**Homo sapiens POLQ, DNA polymerase theta**

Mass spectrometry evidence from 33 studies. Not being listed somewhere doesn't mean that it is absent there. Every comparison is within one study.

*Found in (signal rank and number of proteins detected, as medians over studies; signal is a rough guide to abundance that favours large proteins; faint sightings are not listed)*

dermal interstitial fluid; rank 320 of 900 (1 study)
drain fluid; rank 790 of 1100 (1 study)
heart left ventricle; rank 1600 of 2500 (1 study)
SCaBER cells; rank 2300 of 5400 (1 study)
NT2-D1 cells; rank 2500 of 5000 (1 study)
HK-2 cells (Homo sapiens with Severe acute respiratory syndrome coronavirus 2); rank 2600 of 4300 (1 study)
SCC13 cells; rank 2600 of 4400 (1 study)
SK-N-SH cells (Homo sapiens with Severe acute respiratory syndrome coronavirus 2); rank 2700 of 4600 (1 study)
MCF7 cells; rank 3900 of 8300 (1 study)
AC16 cells (Homo sapiens with Severe acute respiratory syndrome coronavirus 2); rank 2900 of 4400 (1 study)
Ramos cells; rank 3500 of 5700 (2 studies, 3100 to 3900)
iPSC-derived cardiomyocytes; rank 5100 of 11000 (1 study)
skeletal muscle; rank 3500 of 5100 (1 study)
HaCaT cells; rank 4600 of 8400 (1 study)
RKO cells; rank 4400 of 7400 (1 study)
MAST109 cells; rank 4900 of 8700 (1 study)
HEK293 cells; rank 4900 of 8200 (1 study)
KCNR cells; rank 5000 of 8700 (1 study)
germinal vesicle oocytes; rank 4200 of 6000 (1 study)
GAMG cells; rank 4800 of 7400 (1 study)
Mast97 cells; rank 5300 of 8700 (1 study)
HT-1080 cells; rank 5700 of 8200 (1 study)
D283 Med cells; rank 6300 of 9600 (1 study)
lymphoma cell lines; rank 6200 of 9100 (1 study)
lentoid bodies; rank 6100 of 8700 (1 study)

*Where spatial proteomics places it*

nucleus; NCI-H2009 cells

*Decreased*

gefitinib (48 h) vs untreated, both with control siRNA [human A431 epidermoid carcinoma cells]: 1.4x (n=3)
doxycycline-induced SPG7 E409Q vs uninduced (DMSO) [human HEK cells with inducible His-tagged SPG7]: 1.7x (n=5)
serum starvation (0.01% FBS, 1 day) vs complete medium [proliferative early-passage human IMR90 lung fibroblasts]: quantified only in untreated (n=3)
day 1 vs day 0 of neuronal differentiation [H9 human embryonic stem cells differentiating into induced neurons by NGN2 induction]: 1.7x (n=2)
day 2 vs day 0 of neuronal differentiation [H9 human embryonic stem cells differentiating into induced neurons by NGN2 induction]: 1.7x (n=2)
day 4 vs day 0 of neuronal differentiation [H9 human embryonic stem cells differentiating into induced neurons by NGN2 induction]: 3.2x (n=2)
day 6 vs day 0 of neuronal differentiation [H9 human embryonic stem cells differentiating into induced neurons by NGN2 induction]: 4x (n=2); this study has 3 more such comparisons
day 14 of neuronal differentiation vs undifferentiated iPSCs [human KOLF2.1J iPSCs differentiated into neurons in culture]: 1.6x (n=5)
IFN-γ (48 h) vs no IFN-γ, both with PTP4A1 siRNA [human NCI-H1944 lung adenocarcinoma cells]: 1.5x (n=3)
compound T (48 h) vs DMSO [human NCI-H660 cells]: quantified only in H660 DMSO (n=3)
DOT1L inhibitor plus EZH2 inhibitor vs DMSO [human OCI-Ly8 diffuse large B cell lymphoma cells]: 2.3x (n=4)
5 uM brequinar (24 h) vs DMSO [human PaTu-8988T pancreatic cancer cells]: 2.1x (n=3)
CTCF degradation by IAA (48 h) vs untreated [human SEM B-cell acute lymphoblastic leukemia cells carrying an auxin-inducible degron on CTCF]: 1.3x (n=3)
hypoxia vs normoxia, both at pH 6.4 [human SW1222 colorectal cancer cells]: 2.6x (n=3)
acidic pH 6.4 vs pH 7.4, both in hypoxia [human SW1222 colorectal cancer cells]: 1.8x (n=3)
40 nM bis-HTE-dd-cGAMP for 18 h vs untreated [human THP-1 monocytic cells]: 1.5x (n=4)

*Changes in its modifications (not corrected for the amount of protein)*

S1587 phosphorylation (O75417): copanlisib (24 h) vs vehicle control (24 h) [human pancreatic ductal adenocarcinoma cells]: 2.1x lower (n=3)
S1587 phosphorylation (O75417): copanlisib plus subasumstat (24 h) vs vehicle control (24 h) [human pancreatic ductal adenocarcinoma cells]: 2.2x lower (n=3)
S1635 phosphorylation (O75417): 10% serum (10 min) vs untreated [human DLD-1 cells]: 7x lower (n=4)
S1651 phosphorylation (O75417): 30 min anti-IgM stimulation vs unstimulated, both with DMSO solvent [human BL-2 Burkitt lymphoma cells]: 1.6x higher (n=2)
S1786 phosphorylation (O75417): copanlisib (24 h) vs vehicle control (24 h) [human pancreatic ductal adenocarcinoma cells]: 1.9x lower (n=3)
S1786 phosphorylation (O75417): copanlisib plus subasumstat (24 h) vs vehicle control (24 h) [human pancreatic ductal adenocarcinoma cells]: 2.3x lower (n=3)
S1879 phosphorylation (O75417): 30 min anti-IgM stimulation vs unstimulated, both with DMSO solvent [human BL-2 Burkitt lymphoma cells]: 1.6x higher (n=2)
S952 phosphorylation (O75417): 10% serum (10 min) vs untreated [human DLD-1 cells]: 17x higher (n=4)
T1584 phosphorylation (O75417): copanlisib (24 h) vs vehicle control (24 h) [human pancreatic ductal adenocarcinoma cells]: 2.2x lower (n=3)
T1584 phosphorylation (O75417): copanlisib plus subasumstat (24 h) vs vehicle control (24 h) [human pancreatic ductal adenocarcinoma cells]: 2x lower (n=3)
Y155 and/or Y156 phosphorylation (O75417): 30 min anti-IgM stimulation vs unstimulated, both with DMSO solvent [human BL-2 Burkitt lymphoma cells]: 1.5x lower (n=2)